Proteins in lysosomes immunopurified from human K562 CRISPRi cells (total lysosomal extract) (rows 1–266 of 3731)

Lysosomes were captured from K562 chronic myeloid leukemia cells by Lyso-IP. In this method a tagged lysosomal membrane protein (TMEM192 fused to 3xHA) lets intact lysosomes be pulled out of a gentle homogenate with anti-HA magnetic beads. The cells carried dCas9-KRAB and a non-targeting guide RNA, so they serve as the unperturbed control. Bound material was extracted whole in RIPA buffer.

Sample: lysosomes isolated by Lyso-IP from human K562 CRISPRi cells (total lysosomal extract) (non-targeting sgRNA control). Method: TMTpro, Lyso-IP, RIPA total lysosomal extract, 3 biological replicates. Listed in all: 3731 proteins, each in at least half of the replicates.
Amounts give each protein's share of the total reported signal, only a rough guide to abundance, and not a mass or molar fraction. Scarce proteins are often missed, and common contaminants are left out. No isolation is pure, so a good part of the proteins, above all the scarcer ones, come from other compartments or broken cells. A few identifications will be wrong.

rank	gene	name	abundance (%)	annotated_in
1	RAB7A	Ras-related protein Rab-7a	1.3	cytoplasmic vesicle and phagosome membrane
2	PLEC	Plectin	0.97	cytoplasm and cytoskeleton
3	CLTC	Clathrin heavy chain 1	0.84	cytoplasmic vesicle membrane and membrane
4	HSPA8	Heat shock cognate 71 kDa protein	0.82	cytoplasm and melanosome
5	VIM	Vimentin	0.71	cytoplasm and cytoskeleton
6	ACTN4	Alpha-actinin-4	0.71	nucleus and cytoplasm
7	HSPD1	60 kDa heat shock protein, mitochondrial	0.63	mitochondrion
8	HEXB	Beta-hexosaminidase subunit beta	0.58	lysosome and cytoplasmic vesicle
9	ARL8A	ADP-ribosylation factor-like protein 8A	0.58	late endosome membrane and lysosome
10	DPP7	Dipeptidyl peptidase 2	0.56	lysosome and cytoplasmic vesicle
11	PSAP	Prosaposin	0.55	lysosome and secreted
12	HSP90B1	Endoplasmin	0.53	endoplasmic reticulum and sarcoplasmic reticulum lumen
13	NPC2	NPC intracellular cholesterol transporter 2	0.52	secreted and endoplasmic reticulum
14	HSPA5	Endoplasmic reticulum chaperone BiP	0.49	endoplasmic reticulum and melanosome
15	LRPPRC	Leucine-rich PPR motif-containing protein, mitochondrial	0.47	mitochondrion and nucleus
16	GGH	Gamma-glutamyl hydrolase	0.47	secreted and extracellular space
17	ATP5F1A	ATP synthase F(1) complex subunit alpha, mitochondrial	0.44	mitochondrion and cell membrane
18	HSPA9	Stress-70 protein, mitochondrial	0.44	mitochondrion and nucleus
19	TUBA1B	Tubulin alpha-1B chain	0.42	cytoplasm and cytoskeleton
20	HEXA	Beta-hexosaminidase subunit alpha	0.4	lysosome
21	HSP90AA1	Heat shock protein HSP 90-alpha	0.38	nucleus and cytoplasm
22	ASAH1	Acid ceramidase	0.38	lysosome and secreted
23	P4HB	Protein disulfide-isomerase	0.38	endoplasmic reticulum and melanosome
24	GNS	N-acetylglucosamine-6-sulfatase	0.38	lysosome
25	FTL	Ferritin light chain	0.38	cytoplasmic vesicle and autophagosome
26	CTSC	Dipeptidyl peptidase 1	0.36	lysosome
27	CALR	Calreticulin	0.36	endoplasmic reticulum and cytoplasm
28	TFRC	Transferrin receptor protein 1	0.36	cell membrane and melanosome
29	ATP1A1	Sodium/potassium-transporting ATPase subunit alpha-1	0.36	cell membrane and basolateral cell membrane
30	FLNA	Filamin-A	0.35	cytoplasm and cell cortex
31	IGF2R	Cation-independent mannose-6-phosphate receptor	0.35	Golgi and endosome membrane
32	FLOT2	Flotillin-2	0.35	cell membrane and membrane
33	CANX	Calnexin	0.35	endoplasmic reticulum and mitochondrion
34	HNRNPU	Heterogeneous nuclear ribonucleoprotein U	0.34	nucleus and chromosome
35	PARP1	Poly [ADP-ribose] polymerase 1	0.34	chromosome and nucleus
36	TOP1	DNA topoisomerase 1	0.32	nucleus and nucleolus
37	LMNB1	Lamin-B1	0.3	nucleus
38	RAB1A	Ras-related protein Rab-1A	0.3	Golgi and endoplasmic reticulum
39	GLA	Alpha-galactosidase A	0.3	lysosome
40	VDAC1	Non-selective voltage-gated ion channel VDAC1	0.29	mitochondrion and cell membrane
41	ATP5F1B	ATP synthase F(1) complex subunit beta, mitochondrial	0.28	mitochondrion
42	LAMP1	Lysosome-associated membrane glycoprotein 1	0.27	lysosome and endosome membrane
43	SOD1	Superoxide dismutase [Cu-Zn]	0.26	cytoplasm and nucleus
44	ATP6V0D1	V-type proton ATPase subunit d 1	0.26	membrane and lysosome
45	LAMP2	Lysosome-associated membrane glycoprotein 2	0.26	lysosome and endosome membrane
46	MYH10	Myosin-10	0.26	cell projection and lamellipodium
47	NCL	Nucleolin	0.26	nucleus and nucleolus
48	MSN	Moesin	0.26	cell membrane and cytoplasm
49	GLB1	Beta-galactosidase	0.25	lysosome and cytoplasm
50	SLC1A5	Neutral amino acid transporter B(0)	0.25	cell membrane and melanosome
51	H2BC14	Histone H2B type 1-M	0.25	nucleus and chromosome
52	C1QBP	Complement component 1 Q subcomponent-binding protein, mitochondrial	0.25	mitochondrion and nucleus
53	DYNC1H1	Cytoplasmic dynein 1 heavy chain 1	0.25	cytoplasm and cytoskeleton
54	CTSB	Cathepsin B	0.24	lysosome and melanosome
55	MDH2	Malate dehydrogenase, mitochondrial	0.24	mitochondrion
56	PPIL2	RING-type E3 ubiquitin-protein ligase PPIL2	0.24	nucleus
57	NAGA	Alpha-N-acetylgalactosaminidase	0.24	lysosome
58	HSPA1A	Heat shock 70 kDa protein 1A	0.23	cytoplasm and nucleus
59	NSF	Vesicle-fusing ATPase	0.23	cytoplasm
60	ENO1	Alpha-enolase	0.23	cytoplasm and cell membrane
61	PDIA4	Protein disulfide-isomerase A4	0.23	endoplasmic reticulum and melanosome
62	RPS7	Small ribosomal subunit protein eS7	0.23	cytoplasm and cytoskeleton
63	VCP	Transitional endoplasmic reticulum ATPase	0.23	cytoplasm and cytosol
64	PLBD2	Putative phospholipase B-like 2	0.22	lysosome
65	AIFM1	Apoptosis-inducing factor 1, mitochondrial	0.22	mitochondrion and cytoplasm
66	RPL4	Large ribosomal subunit protein uL4	0.22	cytoplasm
67	TUFM	Elongation factor Tu, mitochondrial	0.22	mitochondrion
68	POTEF	POTE ankyrin domain family member F	0.21	cytoplasm and cell cortex
69	LAMTOR2	Ragulator complex protein LAMTOR2	0.21	late endosome membrane and lysosome
70	GANAB	Neutral alpha-glucosidase AB	0.21	endoplasmic reticulum and Golgi
71	RAP1BL	Ras-related protein Rap-1b-like protein	0.21	cell membrane and cytoplasm
72	H4C1	Histone H4	0.21	nucleus and chromosome
73	STX7	Syntaxin-7	0.21	early endosome membrane
74	ALDOA	Fructose-bisphosphate aldolase A	0.21	cytoplasm and myofibril
75	NEFH	Neurofilament heavy polypeptide	0.21	cytoplasm and cytoskeleton
76	FH	Fumarate hydratase, mitochondrial	0.2	mitochondrion and cytoplasm
77	HNRNPC	Heterogeneous nuclear ribonucleoproteins C1/C2	0.2	nucleus
78	PRKDC	DNA-dependent protein kinase catalytic subunit	0.2	nucleus and nucleolus
79	KIDINS220	Kinase D-interacting substrate of 220 kDa	0.2	membrane and late endosome
80	PDIA6	Protein disulfide-isomerase A6	0.2	endoplasmic reticulum and cell membrane
81	CCT8	T-complex protein 1 subunit theta	0.2	cytoplasm and cytoskeleton
82	EZR	Ezrin	0.19	apical cell membrane and cell projection
83	ESYT1	Extended synaptotagmin-1	0.19	endoplasmic reticulum and cell membrane
84	ARL8B	ADP-ribosylation factor-like protein 8B	0.19	late endosome membrane and lysosome
85	ATP6V0A1	V-type proton ATPase 116 kDa subunit a 1	0.19	cytoplasmic vesicle and clathrin-coated vesicle membrane
86	TRAP1	Heat shock protein 75 kDa, mitochondrial	0.19	mitochondrion
87	EEF2	Elongation factor 2	0.19	cytoplasm and nucleus
88	ABCB6	ATP-binding cassette sub-family B member 6	0.19	cell membrane and mitochondrion
89	HNRNPA1	Heterogeneous nuclear ribonucleoprotein A1	0.19	nucleus and cytoplasm
90	ACTG1	Actin, cytoplasmic 2	0.19	cytoplasm and cytoskeleton
91	TPP1	Tripeptidyl-peptidase 1	0.18	lysosome and melanosome
92	HSP90AB1	Heat shock protein HSP 90-beta	0.18	cytoplasm and melanosome
93	CCT2	T-complex protein 1 subunit beta	0.18	cytoplasm
94	PDIA3	Protein disulfide-isomerase A3	0.17	endoplasmic reticulum and melanosome
95	MPP1	55 kDa erythrocyte membrane protein	0.17	cell membrane and cell projection
96	ATP2A2	Sarcoplasmic/endoplasmic reticulum calcium ATPase 2	0.17	endoplasmic reticulum and sarcoplasmic reticulum membrane
97	GUSB	Beta-glucuronidase	0.17	lysosome
98	GOLGB1	Golgin subfamily B member 1	0.17	Golgi
99	LMNA	Prelamin-A/C	0.17	nucleus and nucleoplasm
100	RPS3	Small ribosomal subunit protein uS3	0.17	cytoplasm and nucleus
101	H2BC1	Histone H2B type 1-A	0.17	nucleus and chromosome
102	DDX3X	ATP-dependent RNA helicase DDX3X	0.17	cell membrane and nucleus
103	ATP6V1A	V-type proton ATPase catalytic subunit A	0.17	cytoplasm and cytosol
104	MANBA	Beta-mannosidase	0.16	lysosome
105	SACM1L	Phosphatidylinositol-3-phosphatase SAC1	0.16	endoplasmic reticulum and Golgi
106	RAB2B	Ras-related protein Rab-2B	0.16	cell membrane and endoplasmic reticulum
107	ATP1B3	Sodium/potassium-transporting ATPase subunit beta-3	0.16	apical cell membrane and basolateral cell membrane
108	RPLP0P6	Putative ribosomal protein uL10-like	0.16	
109	CCT5	T-complex protein 1 subunit epsilon	0.16	cytoplasm and cytoskeleton
110	SPTBN1	Spectrin beta chain, non-erythrocytic 1	0.16	cytoplasm and cytoskeleton
111	IMMT	MICOS complex subunit MIC60	0.16	mitochondrion
112	UBC	Polyubiquitin-C	0.16	cytoplasm and nucleus
113	AP1B1	AP-1 complex subunit beta-1	0.16	Golgi and cytoplasmic vesicle
114	AP2A1	AP-2 complex subunit alpha-1	0.15	cell membrane and membrane
115	ACO2	Aconitate hydratase, mitochondrial	0.15	mitochondrion
116	NPM1	Nucleophosmin	0.15	nucleus and nucleolus
117	GOLGA2	Golgin subfamily A member 2	0.15	Golgi and endoplasmic reticulum
118	PLBD1	Phospholipase B-like 1	0.15	lysosome
119	HYOU1	Hypoxia up-regulated protein 1	0.15	endoplasmic reticulum
120	CFL1	Cofilin-1	0.15	nucleus and cytoplasm
121	PHF6	PHD finger protein 6	0.15	nucleus and nucleolus
122	LRRC59	Leucine-rich repeat-containing protein 59	0.14	microsome membrane and endoplasmic reticulum
123	GAPDH	Glyceraldehyde-3-phosphate dehydrogenase	0.14	cytoplasm and cytosol
124	VAMP7	Vesicle-associated membrane protein 7	0.14	cytoplasmic vesicle and secretory vesicle membrane
125	DHX9	ATP-dependent RNA helicase A	0.14	nucleus and nucleoplasm
126	HSPE1	10 kDa heat shock protein, mitochondrial	0.14	mitochondrion
127	SLC3A2	Amino acid transporter heavy chain SLC3A2	0.14	apical cell membrane and cell membrane
128	SLC2A1	Solute carrier family 2, facilitated glucose transporter member 1	0.14	cell membrane and melanosome
129	PRCP	Lysosomal Pro-X carboxypeptidase	0.14	lysosome
130	XRCC6	X-ray repair cross-complementing protein 6	0.14	nucleus and chromosome
131	OSBP	Oxysterol-binding protein 1	0.14	cytoplasm and cytosol
132	RHOG	Rho-related GTP-binding protein RhoG	0.14	cell membrane
133	CALU	Calumenin	0.14	endoplasmic reticulum and Golgi
134	HMGN2	Non-histone chromosomal protein HMG-17	0.14	nucleus and cytoplasm
135	YWHAE	14-3-3 protein epsilon	0.14	nucleus and cytoplasm
136	FTH1	Ferritin heavy chain	0.14	cytoplasm and lysosome
137	ERP29	Endoplasmic reticulum resident protein 29	0.14	endoplasmic reticulum and melanosome
138	HNRNPH1	Heterogeneous nuclear ribonucleoprotein H	0.13	nucleus and nucleoplasm
139	EPB41	Protein 4.1	0.13	cytoplasm and cytoskeleton
140	SNAP23	Synaptosomal-associated protein 23	0.13	cell membrane and synapse
141	RPN1	Dolichyl-diphosphooligosaccharide--protein glycosyltransferase subunit 1	0.13	endoplasmic reticulum and melanosome
142	NAPA	Alpha-soluble NSF attachment protein	0.13	cell membrane
143	ERP44	Endoplasmic reticulum resident protein 44	0.13	endoplasmic reticulum
144	PPIB	Peptidyl-prolyl cis-trans isomerase B	0.13	virion and endoplasmic reticulum
145	PPIA	Peptidyl-prolyl cis-trans isomerase A	0.13	cytoplasm and secreted
146	STK11IP	Serine/threonine-protein kinase 11-interacting protein	0.13	cytoplasm
147	VPS35	Vacuolar protein sorting-associated protein 35	0.13	cytoplasm and membrane
148	MAN2B1	Lysosomal alpha-mannosidase	0.13	lysosome
149	NPC1	NPC intracellular cholesterol transporter 1	0.13	late endosome membrane and lysosome
150	FLOT1	Flotillin-1	0.13	cell membrane and endosome
151	VAPA	Vesicle-associated membrane protein-associated protein A	0.13	endoplasmic reticulum and cell membrane
152	PDCD6IP	Programmed cell death 6-interacting protein	0.13	cytoplasm and cytosol
153	RNASET2	Ribonuclease T2	0.13	secreted and lysosome
154	LGALS1	Galectin-1	0.12	secreted and extracellular space
155	EEA1	Early endosome antigen 1	0.12	cytoplasm and early endosome membrane
156	DNAJA2	DnaJ homolog subfamily A member 2	0.12	membrane
157	PLD3	5'-3' exonuclease PLD3	0.12	endoplasmic reticulum and lysosome
158	SND1	Staphylococcal nuclease domain-containing protein 1	0.12	cytoplasm and nucleus
159	PI4K2A	Phosphatidylinositol 4-kinase type 2-alpha	0.12	Golgi and membrane raft
160	PPT1	Palmitoyl-protein thioesterase 1	0.12	lysosome and secreted
161	HNRNPA2B1	Heterogeneous nuclear ribonucleoproteins A2/B1	0.12	nucleus and nucleoplasm
162	EPB41L2	Band 4.1-like protein 2	0.12	cytoplasm and cytoskeleton
163	STXBP2	Syntaxin-binding protein 2	0.12	
164	HNRNPD	Heterogeneous nuclear ribonucleoprotein D0	0.12	nucleus and cytoplasm
165	LAMTOR3	Ragulator complex protein LAMTOR3	0.12	late endosome membrane
166	HADHA	Trifunctional enzyme subunit alpha, mitochondrial	0.12	mitochondrion
167	PHB1	Prohibitin 1	0.12	mitochondrion and nucleus
168	MYH9	Myosin-9	0.12	cytoplasm and cytoskeleton
169	PHB2	Prohibitin-2	0.12	mitochondrion and cytoplasm
170	LCP1	Plastin-2	0.12	cytoplasm and cytoskeleton
171	BSG	Basigin	0.12	melanosome and cell membrane
172	FUCA2	Plasma alpha-L-fucosidase	0.12	secreted
173	IQGAP1	Ras GTPase-activating-like protein IQGAP1	0.11	cell membrane and nucleus
174	GALNT2	Polypeptide N-acetylgalactosaminyltransferase 2	0.11	Golgi and secreted
175	CTSZ	Cathepsin Z	0.11	lysosome
176	TAGLN2	Transgelin-2	0.11	
177	RAB11B	Ras-related protein Rab-11B	0.11	recycling endosome membrane and cytoplasmic vesicle
178	FUCA1	Tissue alpha-L-fucosidase	0.11	lysosome
179	PLD1	Phospholipase D1	0.11	cytoplasm and perinuclear region
180	RPL7A	Large ribosomal subunit protein eL8	0.11	cytoplasm
181	EPRS1	Bifunctional glutamate/proline--tRNA ligase	0.11	cytoplasm and cytosol
182	RPL7	Large ribosomal subunit protein uL30	0.11	cytoplasm
183	PA2G4	Proliferation-associated protein 2G4	0.11	cytoplasm and nucleus
184	EEF1A1P5	Putative elongation factor 1-alpha-like 3	0.11	cytoplasm
185	HGS	Hepatocyte growth factor-regulated tyrosine kinase substrate	0.11	cytoplasm and early endosome membrane
186	ZCCHC17	Zinc finger CCHC domain-containing protein 17	0.11	nucleus and nucleolus
187	GLUD2	Glutamate dehydrogenase 2, mitochondrial	0.11	mitochondrion
188	HNRNPR	Heterogeneous nuclear ribonucleoprotein R	0.11	nucleus and microsome
189	COPA	Coatomer subunit alpha	0.11	cytoplasm and Golgi
190	GALC	Galactocerebrosidase	0.11	lysosome
191	USO1	General vesicular transport factor p115	0.11	cytoplasm and cytosol
192	CTSL	Procathepsin L	0.11	lysosome and apical cell membrane
193	RPLP2	Large ribosomal subunit protein P2	0.1	
194	DDX5	Probable ATP-dependent RNA helicase DDX5	0.1	nucleus and nucleolus
195	ACTN1	Alpha-actinin-1	0.1	cytoplasm and cytoskeleton
196	VDAC2	Non-selective voltage-gated ion channel VDAC2	0.1	mitochondrion and membrane
197	GOLGA4	Golgin subfamily A member 4	0.1	cytoplasm and Golgi
198	EIF2S2	Eukaryotic translation initiation factor 2 subunit 2	0.1	cytoplasm and cytosol
199	CCT3	T-complex protein 1 subunit gamma	0.1	cytoplasm
200	TUBB3	Tubulin beta-3 chain	0.1	cytoplasm and cytoskeleton
201	EIF4A1	Eukaryotic initiation factor 4A-I	0.1	cytoplasm and perinuclear region
202	GNAI2	Guanine nucleotide-binding protein G(i) subunit alpha-2	0.1	cytoplasm and cytoskeleton
203	PRKCSH	Glucosidase 2 subunit beta	0.1	endoplasmic reticulum
204	KPNB1	Importin subunit beta-1	0.099	cytoplasm and nucleus
205	EIF6	Eukaryotic translation initiation factor 6	0.099	cytoplasm and nucleus
206	SDF4	45 kDa calcium-binding protein	0.099	Golgi and cytoplasm
207	SNX11	Sorting nexin-11	0.099	cell membrane and endosome
208	STX12	Syntaxin-12	0.099	endosome membrane and Golgi
209	DIMT1	Dimethyladenosine transferase	0.098	nucleus and nucleoplasm
210	DDX21	Nucleolar RNA helicase 2	0.098	nucleus and nucleolus
211	RAB10	Ras-related protein Rab-10	0.098	cytoplasmic vesicle membrane and Golgi
212	FYCO1	FYVE and coiled-coil domain-containing protein 1	0.098	cytoplasmic vesicle and autophagosome
213	GNB4	Guanine nucleotide-binding protein subunit beta-4	0.097	
214	CLCN7	H(+)/Cl(-) exchange transporter 7	0.097	lysosome
215	SPG21	Maspardin	0.096	cytoplasm and cytosol
216	RAB12	Ras-related protein Rab-12	0.096	recycling endosome membrane and lysosome
217	LETM1	Mitochondrial proton/calcium exchanger protein	0.096	mitochondrion
218	GDAP2	Ganglioside-induced differentiation-associated protein 2	0.095	
219	BCAP31	B-cell receptor-associated protein 31	0.094	endoplasmic reticulum
220	GOLIM4	Golgi integral membrane protein 4	0.094	Golgi and endosome membrane
221	ACADVL	Very long-chain specific acyl-CoA dehydrogenase, mitochondrial	0.094	mitochondrion
222	FASN	Fatty acid synthase	0.093	cytoplasm and melanosome
223	RHOB	Rho-related GTP-binding protein RhoB	0.093	late endosome membrane and cell membrane
224	DNAJA1	DnaJ homolog subfamily A member 1	0.093	membrane and cytoplasm
225	PTPN1	Tyrosine-protein phosphatase non-receptor type 1	0.093	endoplasmic reticulum
226	CT45A9	Cancer/testis antigen family 45 member A9	0.093	
227	NUCB2	Nucleobindin-2	0.092	Golgi and membrane
228	NIFK	MKI67 FHA domain-interacting nucleolar phosphoprotein	0.091	nucleus and nucleolus
229	NAPG	Gamma-soluble NSF attachment protein	0.091	membrane and Golgi
230	ARF6	ADP-ribosylation factor 6	0.091	cytoplasm and cytosol
231	HSD17B4	Peroxisomal multifunctional enzyme type 2	0.09	peroxisome
232	ATP5PD	ATP synthase peripheral stalk subunit d, mitochondrial	0.09	mitochondrion
233	PCMT1	Protein-L-isoaspartate(D-aspartate) O-methyltransferase	0.089	cytoplasm and cytosol
234	ARF1	ADP-ribosylation factor 1	0.089	Golgi and synapse
235	CAP1	Adenylyl cyclase-associated protein 1	0.089	cell membrane
236	HM13	Signal peptide peptidase	0.088	endoplasmic reticulum and membrane
237	CTSS	Cathepsin S	0.088	lysosome and secreted
238	UQCRC2	Cytochrome b-c1 complex subunit 2, mitochondrial	0.088	mitochondrion
239	RPL10A	Large ribosomal subunit protein uL1	0.087	cytoplasm
240	CTSH	Pro-cathepsin H	0.087	lysosome
241	TMEM106B	Transmembrane protein 106B	0.087	late endosome membrane and lysosome
242	SCARB2	Lysosome membrane protein 2	0.087	lysosome
243	DBN1	Drebrin	0.087	cytoplasm and cell projection
244	ATP6V1E1	V-type proton ATPase subunit E 1	0.086	apical cell membrane and cytoplasmic vesicle
245	RPL23A	Large ribosomal subunit protein uL23	0.086	cytoplasm and nucleus
246	TOP2A	DNA topoisomerase 2-alpha	0.085	cytoplasm and nucleus
247	LMAN1	Protein ERGIC-53	0.085	endoplasmic reticulum and Golgi
248	RPSA	Small ribosomal subunit protein uS2	0.085	cell membrane and cytoplasm
249	GLG1	Golgi apparatus protein 1	0.084	Golgi and cytoplasm
250	LONP1	Lon protease homolog, mitochondrial	0.084	mitochondrion
251	LMAN2	Vesicular integral-membrane protein VIP36	0.084	endoplasmic reticulum and Golgi
252	NUDC	Nuclear migration protein nudC	0.084	cytoplasm and cytoskeleton
253	AGA	N(4)-(beta-N-acetylglucosaminyl)-L-asparaginase	0.084	lysosome
254	SERBP1	SERPINE1 mRNA-binding protein 1	0.083	cytoplasm and nucleus
255	RAP2B	Ras-related protein Rap-2b	0.082	recycling endosome membrane
256	RACK1	Small ribosomal subunit protein RACK1	0.082	cell membrane and cytoplasm
257	IDH2	Isocitrate dehydrogenase [NADP], mitochondrial	0.082	mitochondrion
258	RPS9	Small ribosomal subunit protein uS4	0.081	cytoplasm and nucleus
259	RAB9A	Ras-related protein Rab-9A	0.081	cell membrane and endoplasmic reticulum
260	SRPRB	Signal recognition particle receptor subunit beta	0.081	endoplasmic reticulum
261	CLINT1	Clathrin interactor 1	0.081	cytoplasm and perinuclear region
262	CTSA	Lysosomal protective protein	0.081	lysosome
263	RPS3A	Small ribosomal subunit protein eS1	0.08	cytoplasm and nucleus
264	DRAM2	DNA damage-regulated autophagy modulator protein 2	0.08	lysosome and photoreceptor inner segment
265	SSR1	Translocon-associated protein subunit alpha	0.079	endoplasmic reticulum
266	RPL5	Large ribosomal subunit protein uL18	0.079	cytoplasm and nucleus

Lysosomal luminal and membrane proteins rank high, among them RAB7A, ARL8A, beta-hexosaminidase subunits, prosaposin, NPC2, LAMP1, LAMP2 and V-ATPase subunits. ER chaperones, mitochondrial proteins, histones and cytoskeletal proteins also sit near the top. These are typical co-purifying material in a rapid organelle immunoprecipitation and should not be read as lysosomal residents.